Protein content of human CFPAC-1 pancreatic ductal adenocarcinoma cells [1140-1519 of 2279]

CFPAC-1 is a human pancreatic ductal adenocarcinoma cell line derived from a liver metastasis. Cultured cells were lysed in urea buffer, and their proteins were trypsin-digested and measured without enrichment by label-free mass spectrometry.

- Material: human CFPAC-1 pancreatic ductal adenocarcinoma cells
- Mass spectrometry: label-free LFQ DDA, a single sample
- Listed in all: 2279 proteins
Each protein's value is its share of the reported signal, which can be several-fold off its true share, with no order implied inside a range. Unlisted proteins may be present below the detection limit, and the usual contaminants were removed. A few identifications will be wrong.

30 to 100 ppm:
Gene name	Name
ABCC3	ATP-binding cassette sub-family C member 3
ABCD3	ATP-binding cassette sub-family D member 3
ABCF1	ATP-binding cassette sub-family F member 1
ABHD11	sn-1-specific diacylglycerol lipase ABHD11
ACAA2	3-ketoacyl-CoA thiolase, mitochondrial
ACOT13	Acyl-coenzyme A thioesterase 13
ACP1	Low molecular weight phosphotyrosine protein phosphatase
ACTL6A	Actin-like protein 6A
ADI1	Acireductone dioxygenase
ADRM1	Proteasomal ubiquitin receptor ADRM1
ADSL	Adenylosuccinate lyase
AIMP2	Aminoacyl tRNA synthase complex-interacting multifunctional protein 2
AK1	Adenylate kinase isoenzyme 1
AK4	Adenylate kinase 4, mitochondrial
AKR7A3	Aldo-keto reductase family 7 member A3
ALDH16A1	Aldehyde dehydrogenase family 16 member A1
ALDOC	Fructose-bisphosphate aldolase C
AP1G1	AP-1 complex subunit gamma-1
AP2M1	AP-2 complex subunit mu
APEH	Acylamino-acid-releasing enzyme
API5	Apoptosis inhibitor 5
ARF5	ADP-ribosylation factor 5
ARF6	ADP-ribosylation factor 6
ARL1	ADP-ribosylation factor-like protein 1
ARL6IP5	PRA1 family protein 3
ARRB1	Beta-arrestin-1
ATOX1	Copper transport protein ATOX1
ATP5IF1	ATPase inhibitor, mitochondrial
ATP6V1A	V-type proton ATPase catalytic subunit A
ATXN10	Ataxin-10
BAG6	Large proline-rich protein BAG6
BAIAP2	BAR/IMD domain-containing adapter protein 2
BAIAP2L1	BAR/IMD domain-containing adapter protein 2-like 1
BCAT2	Branched-chain-amino-acid aminotransferase, mitochondrial
BCCIP	BRCA2 and CDKN1A-interacting protein
BCLAF1	Bcl-2-associated transcription factor 1
BST2	Bone marrow stromal antigen 2
BTF3L4	Transcription factor BTF3 homolog 4
BZW1	eIF5-mimic protein 2
BZW2	eIF5-mimic protein 1
C11orf54	Ester hydrolase C11orf54
CASK	Peripheral plasma membrane protein CASK
CBR3	Carbonyl reductase [NADPH] 3
CBX5	Chromobox protein homolog 5
CCDC47	PAT complex subunit CCDC47
CCDC6	Coiled-coil domain-containing protein 6
CCN1	CCN family member 1
CDA	Cytidine deaminase
CDC42BPB	Serine/threonine-protein kinase MRCK beta
CDC5L	Cell division cycle 5-like protein
CDH1	Cadherin-1
CEACAM5	Cell adhesion molecule CEACAM5
CERS2	Ceramide synthase 2
CFB	Complement factor B
CGN	Cingulin
CIAPIN1	Anamorsin
CKAP5	Cytoskeleton-associated protein 5
CLIP1	CAP-Gly domain-containing linker protein 1
CMBL	Carboxymethylenebutenolidase homolog
CNP	2',3'-cyclic-nucleotide 3'-phosphodiesterase
COASY	Bifunctional coenzyme A synthase
COLGALT1	Procollagen galactosyltransferase 1
COPS2	COP9 signalosome complex subunit 2
COPS3	COP9 signalosome complex subunit 3
COPS4	COP9 signalosome complex subunit 4
COPS5	COP9 signalosome complex subunit 5
COPS6	COP9 signalosome complex subunit 6
COPZ1	Coatomer subunit zeta-1
COX17	Cytochrome c oxidase copper chaperone
COX6B1	Cytochrome c oxidase subunit 6B1
COX6C	Cytochrome c oxidase subunit 6C
CP	Ceruloplasmin
CPSF6	Cleavage and polyadenylation specificity factor subunit 6
CSTF2	Cleavage stimulation factor subunit 2
CTBP2	C-terminal-binding protein 2
CTSA	Lysosomal protective protein
CTSC	Dipeptidyl peptidase 1
CUL2	Cullin-2
CUL4B	Cullin-4B
CYB5A	Cytochrome b5
CYB5R1	NADH-cytochrome b5 reductase 1
CYC1	Cytochrome c1, heme protein, mitochondrial
CYCS	Cytochrome c
DAD1	Dolichyl-diphosphooligosaccharide--protein glycosyltransferase subunit DAD1
DARS2	Aspartate--tRNA ligase, mitochondrial
DBI	Acyl-CoA-binding protein
DCTD	Deoxycytidylate deaminase
DDX18	ATP-dependent RNA helicase DDX18
DDX42	ATP-dependent RNA helicase DDX42
DHCR24	Delta(24)-sterol reductase
DHRS4	Dehydrogenase/reductase SDR family member 4
DHRS7	Dehydrogenase/reductase SDR family member 7
DLG1	Disks large homolog 1
DNAJC7	DnaJ homolog subfamily C member 7
DNAJC8	DnaJ homolog subfamily C member 8
DNAJC9	DnaJ homolog subfamily C member 9
DNM2	Dynamin-2
DNPEP	Aspartyl aminopeptidase
DNPH1	5-hydroxymethyl-dUMP N-hydrolase
DUSP3	Dual specificity protein phosphatase 3
DYNC1LI2	Cytoplasmic dynein 1 light intermediate chain 2
DYNLRB1/DYNLRB2	Dynein light chain roadblock-type 1
ECE1	Endothelin-converting enzyme 1
ECI1	Enoyl-CoA delta isomerase 1, mitochondrial
EDF1	Endothelial differentiation-related factor 1
EEA1	Early endosome antigen 1
EGFR	Epidermal growth factor receptor
EIF1AX/EIF1AY	Eukaryotic translation initiation factor 1A, X-chromosomal
ELOVL1	Very long chain fatty acid elongase 1
EMD	Emerin
ENOPH1	Enolase-phosphatase E1
ENSA	Alpha-endosulfine
ERGIC1	Endoplasmic reticulum-Golgi intermediate compartment protein 1
ERLEC1	Endoplasmic reticulum lectin 1
ESYT2	Extended synaptotagmin-2
F11R	Junctional adhesion molecule A
F3	Tissue factor
FAH	Fumarylacetoacetase
FAM107B	Protein FAM107B
FAM98B	Protein FAM98B
FIS1	Mitochondrial fission 1 protein
FKBP8	Peptidyl-prolyl cis-trans isomerase FKBP8
FLII	Protein flightless-1 homolog
FNDC3B	Fibronectin type III domain-containing protein 3B
FTH1	Ferritin heavy chain
FUT8	Alpha-(1,6)-fucosyltransferase
G3BP2	Ras GTPase-activating protein-binding protein 2
GBP2	Guanylate-binding protein 2
GCLC	Glutamate--cysteine ligase catalytic subunit
GET3	ATPase GET3
GFUS	GDP-L-fucose synthase
GLRX5	Glutaredoxin-related protein 5, mitochondrial
GMFB	Glia maturation factor beta
GNAI3	Guanine nucleotide-binding protein G(i) subunit alpha-3
GNAS	Guanine nucleotide-binding protein G(s) subunit alpha isoforms short
GNPNAT1	Glucosamine 6-phosphate N-acetyltransferase
GNS	N-acetylglucosamine-6-sulfatase
GOLGA3	Golgin subfamily A member 3
GORASP2	Golgi reassembly-stacking protein 2
GPD2	Glycerol-3-phosphate dehydrogenase, mitochondrial
GPHN	Gephyrin
GPRC5A	Retinoic acid-induced protein 3
GPS1	COP9 signalosome complex subunit 1
GRB2	Growth factor receptor-bound protein 2
GRHPR	Glyoxylate reductase/hydroxypyruvate reductase
HDAC1	Histone deacetylase 1
HEXB	Beta-hexosaminidase subunit beta
HIBCH	3-hydroxyisobutyryl-CoA hydrolase, mitochondrial
HINT2	Adenosine 5'-monophosphoramidase HINT2
HK2	Hexokinase-2
HLA-B	HLA class I histocompatibility antigen, B alpha chain
HLA-DPB1	HLA class II histocompatibility antigen, DP beta 1 chain
HM13	Signal peptide peptidase
HMGA2	High mobility group protein HMGI-C
HMGCS1	Hydroxymethylglutaryl-CoA synthase, cytoplasmic
HMOX2	Heme oxygenase 2
HNRNPH2	Heterogeneous nuclear ribonucleoprotein H2
HSD17B12	Very-long-chain 3-oxoacyl-CoA reductase
IDH3B	Isocitrate dehydrogenase [NAD] subunit beta, mitochondrial
IFI35	Interferon-induced 35 kDa protein
IPO4	Importin-4
IPO9	Importin-9
IRF2BP2	Interferon regulatory factor 2-binding protein 2
ITPRID2	Protein ITPRID2
KGD4	Alpha-ketoglutarate dehydrogenase component 4
KPNA4	Importin subunit alpha-3
LACTB2	Endoribonuclease LACTB2
LAMTOR5	Ragulator complex protein LAMTOR5
LARP1	La-related protein 1
LETM1	Mitochondrial proton/calcium exchanger protein
LRPAP1	Alpha-2-macroglobulin receptor-associated protein
LSM2	U6 snRNA-associated Sm-like protein LSm2
LSM3	U6 snRNA-associated Sm-like protein LSm3
LSM6	U6 snRNA-associated Sm-like protein LSm6
LSM8	U6 snRNA-associated Sm-like protein LSm8
LYPLA1	Acyl-protein thioesterase 1
MAGOH	Protein mago nashi homolog
MBOAT7	Membrane-bound acylglycerophosphatidylinositol O-acyltransferase MBOAT7
MCM3	DNA replication licensing factor MCM3
MCU	Calcium uniporter protein, mitochondrial
MDK	Midkine
METAP2	Methionine aminopeptidase 2
MIX23	Protein MIX23
MPST	3-mercaptopyruvate sulfurtransferase
MRPL12	
MTREX	Exosome RNA helicase MTR4
MX1	Interferon-induced GTP-binding protein Mx1
MYCBP	c-Myc-binding protein
MYG1	MYG1 exonuclease
MYO18A	Unconventional myosin-XVIIIa
NAPA	Alpha-soluble NSF attachment protein
NAPRT	Nicotinate phosphoribosyltransferase
NCKAP1	Nck-associated protein 1
NDUFA13	NADH dehydrogenase [ubiquinone] 1 alpha subcomplex subunit 13
NDUFA5	NADH dehydrogenase [ubiquinone] 1 alpha subcomplex subunit 5
NDUFA8	NADH dehydrogenase [ubiquinone] 1 alpha subcomplex subunit 8
NDUFAF2	NADH dehydrogenase [ubiquinone] 1 alpha subcomplex assembly factor 2
NIPSNAP1	Protein NipSnap homolog 1
NIT2	Omega-amidase NIT2
NMI	N-myc-interactor
NOLC1	Nucleolar and coiled-body phosphoprotein 1
NOMO2/NOMO3	BOS complex subunit NOMO2
NRDC	Nardilysin
NSDHL	Sterol-4-alpha-carboxylate 3-dehydrogenase, decarboxylating
NSUN2	RNA cytosine C(5)-methyltransferase NSUN2
NT5C2	Cytosolic purine 5'-nucleotidase
NUDCD1	NudC domain-containing protein 1
NUP155	Nuclear pore complex protein Nup155
NUP93	Nuclear pore complex protein Nup93
OCIAD1	OCIA domain-containing protein 1
OPA1	Dynamin-like GTPase OPA1, mitochondrial
OSBP	Oxysterol-binding protein 1
PABPN1/BCL2L2	Polyadenylate-binding protein 2
PAFAH1B1	Platelet-activating factor acetylhydrolase IB subunit beta
PAPSS1	Bifunctional 3'-phosphoadenosine 5'-phosphosulfate synthase 1
PARP4	Protein mono-ADP-ribosyltransferase PARP4
PBDC1	Protein PBDC1
PCNP	PEST proteolytic signal-containing nuclear protein
PCYOX1	Prenylcysteine oxidase 1
PEA15	Astrocytic phosphoprotein PEA-15
PEG10	Retrotransposon-derived protein PEG10
PEPD	Xaa-Pro dipeptidase
PFDN5	Prefoldin subunit 5
PGAM5	Serine/threonine-protein phosphatase PGAM5, mitochondrial
PGM2	Phosphopentomutase
PGRMC2	Membrane-associated progesterone receptor component 2
PHF5A	PHD finger-like domain-containing protein 5A
PHF6	PHD finger protein 6
PHPT1	14 kDa phosphohistidine phosphatase
PITPNB	Phosphatidylinositol transfer protein beta isoform
PITRM1	Presequence protease, mitochondrial
PKP2	Plakophilin-2
PLOD3	Multifunctional procollagen lysine hydroxylase and glycosyltransferase LH3
PNN	Pinin
PNPT1	Polyribonucleotide nucleotidyltransferase 1, mitochondrial
POFUT1	GDP-fucose protein O-fucosyltransferase 1
PPAT	Amidophosphoribosyltransferase
PPIH	Peptidyl-prolyl cis-trans isomerase H
PPP2R2A	Serine/threonine-protein phosphatase 2A 55 kDa regulatory subunit B alpha isoform
PPP6R3	Serine/threonine-protein phosphatase 6 regulatory subunit 3
PRKAA1	5'-AMP-activated protein kinase catalytic subunit alpha-1
PRKAR1A	cAMP-dependent protein kinase type I-alpha regulatory subunit
PRKCI	Protein kinase C iota type
PRKRA	Interferon-inducible double-stranded RNA-dependent protein kinase activator A
PROM1	Prominin-1
PRPF40A	Pre-mRNA-processing factor 40 homolog A
PRPF6	Pre-mRNA-processing factor 6
PRRC2C	Protein PRRC2C
PSMB6	Proteasome subunit beta type-6
PSMD14	26S proteasome non-ATPase regulatory subunit 14
PSMD5	26S proteasome non-ATPase regulatory subunit 5
PSMD8	26S proteasome non-ATPase regulatory subunit 8
PSMD9	26S proteasome non-ATPase regulatory subunit 9
PSPC1	Paraspeckle component 1
PTCD1	Pentatricopeptide repeat-containing protein 1, mitochondrial
PTPN11	Tyrosine-protein phosphatase non-receptor type 11
PTRH2	Peptidyl-tRNA hydrolase 2, mitochondrial
PYGL	Glycogen phosphorylase, liver form
RAB21	Ras-related protein Rab-21
RANGAP1	Ran GTPase-activating protein 1
RBM39	RNA-binding protein 39
RBM4	RNA-binding protein 4
RBM8A	RNA-binding protein 8A
RDH10	Retinol dehydrogenase 10
RER1	Protein RER1
RNASET2	Ribonuclease T2
RPA1	Replication protein A 70 kDa DNA-binding subunit
RPRD1B	Regulation of nuclear pre-mRNA domain-containing protein 1B
RRAS	Ras-related protein R-Ras
RSL1D1	Ribosomal L1 domain-containing protein 1
RTN3	Reticulon-3
RTRAF	RNA transcription, translation and transport factor protein
SAE1	SUMO-activating enzyme subunit 1
SAMM50	Sorting and assembly machinery component 50 homolog
SAR1A	Small COPII coat GTPase SAR1A
SART3	Spliceosome associated factor 3, U4/U6 recycling protein
SCAMP3	Secretory carrier-associated membrane protein 3
SCARB2	Lysosome membrane protein 2
SCCPDH	Saccharopine dehydrogenase-like oxidoreductase
SCEL	Sciellin
SEC11A	Signal peptidase complex catalytic subunit SEC11A
SEC23IP	SEC23-interacting protein
SEC24B	Protein transport protein Sec24B
SEC62	Translocation protein SEC62
SELENBP1	Methanethiol oxidase
SEMA4B	Semaphorin-4B
SF3B5	Splicing factor 3B subunit 5
SF3B6	Splicing factor 3B subunit 6
SFXN3	Sideroflexin-3
SGPL1	Sphingosine-1-phosphate lyase 1
SH3GLB1	Endophilin-B1
SLC16A3	Monocarboxylate transporter 4
SLC1A5	Neutral amino acid transporter B(0)
SLC6A14	Sodium- and chloride-dependent neutral and basic amino acid transporter B(0+)
SLC7A5	Large neutral amino acids transporter small subunit 1
SLFN5	Schlafen family member 5
SMARCA5	SWI/SNF-related matrix-associated actin-dependent regulator of chromatin subfamily A member 5
SMC3	Structural maintenance of chromosomes protein 3
SNRNP40	U5 small nuclear ribonucleoprotein 40 kDa protein
SNRPA	U1 small nuclear ribonucleoprotein A
SNRPB2	U2 small nuclear ribonucleoprotein B''
SNRPE	Small nuclear ribonucleoprotein E
SNX1	Sorting nexin-1
SNX12	Sorting nexin-12
SNX2	Sorting nexin-2
SOAT1	Sterol O-acyltransferase 1
SPAG9	C-Jun-amino-terminal kinase-interacting protein 4
SPCS3	Signal peptidase complex subunit 3
SPTLC1	Serine palmitoyltransferase 1
SPTLC2	Serine palmitoyltransferase 2
SRP54	Signal recognition particle subunit SRP54
SRPRA	Signal recognition particle receptor subunit alpha
SRPRB	Signal recognition particle receptor subunit beta
SRRM1	Serine/arginine repetitive matrix protein 1
SRSF11	Serine/arginine-rich splicing factor 11
STK24	Serine/threonine-protein kinase 24
STOML2	Stomatin-like protein 2, mitochondrial
STT3B	Dolichyl-diphosphooligosaccharide--protein glycosyltransferase subunit STT3B
SUGT1	Protein SGT1 homolog
SULT1A4	Sulfotransferase 1A4
SYNE2	Nesprin-2
SYPL1	Synaptophysin-like protein 1
TACO1	Translational activator of cytochrome c oxidase 1
TAF15	TATA-binding protein-associated factor 2N
TAP1	Antigen peptide transporter 1
TATDN1	Deoxyribonuclease TATDN1
TBL2	Transducin beta-like protein 2
TCERG1	Transcription elongation regulator 1
TCN1	Transcobalamin-1
TFAM	Transcription factor A, mitochondrial
TGFB2	Transforming growth factor beta-2 proprotein
TGFBI	Transforming growth factor-beta-induced protein ig-h3
THOP1	Thimet oligopeptidase
THYN1	Thymocyte nuclear protein 1
TICAM2/TMED7	TIR domain-containing adapter molecule 2
TIMM9	Mitochondrial import inner membrane translocase subunit Tim9
TIPRL	TIP41-like protein
TKFC	Triokinase/FMN cyclase
TM9SF2	Transmembrane 9 superfamily member 2
TMED2	Transmembrane emp24 domain-containing protein 2
TMEM109	Voltage-gated monoatomic cation channel TMEM109
TMEM165	Putative divalent cation/proton antiporter TMEM165
TMEM33	Transmembrane protein 33
TNPO3	Transportin-3
TOMM22	Mitochondrial import receptor subunit TOM22 homolog
TOMM40	Mitochondrial import receptor subunit TOM40 homolog
TP53BP1	TP53-binding protein 1
TPM2	Tropomyosin beta chain
TSFM	Elongation factor Ts, mitochondrial
TSPAN1	Tetraspanin-1
TSPAN14	Tetraspanin-14
TST	Thiosulfate sulfurtransferase
TSTD1	Thiosulfate:glutathione sulfurtransferase
TTC1	Tetratricopeptide repeat protein 1
TXLNA	Alpha-taxilin
TXNDC17	Thioredoxin domain-containing protein 17
TYMP	Thymidine phosphorylase
UBA2	SUMO-activating enzyme subunit 2
UBE2Z	Ubiquitin-conjugating enzyme E2 Z
UBXN4	UBX domain-containing protein 4
UCHL3	Ubiquitin carboxyl-terminal hydrolase isozyme L3
UCHL5	Ubiquitin carboxyl-terminal hydrolase isozyme L5
UMPS	Uridine 5'-monophosphate synthase
UQCRFS1/UQCRFS1P1	Cytochrome b-c1 complex subunit Rieske, mitochondrial
UQCRH	Cytochrome b-c1 complex subunit 6, mitochondrial
USP7	Ubiquitin carboxyl-terminal hydrolase 7
USP9X	Ubiquitin carboxyl-terminal hydrolase 9X
VAMP2	Vesicle-associated membrane protein 2
WDR77	Methylosome protein WDR77
XRN2	5'-3' exoribonuclease 2
YAP1	Transcriptional coactivator YAP1
YBX3	Y-box-binding protein 3
YLPM1	YLP motif-containing protein 1
YTHDF2	YTH domain-containing family protein 2
YTHDF3	YTH domain-containing family protein 3
ZC3H15	Zinc finger CCCH domain-containing protein 15
ZC3HAV1	Zinc finger CCCH-type antiviral protein 1
ZMPSTE24	CAAX prenyl protease 1 homolog
ZNF326	DBIRD complex subunit ZNF326
ZNRD2	Protein ZNRD2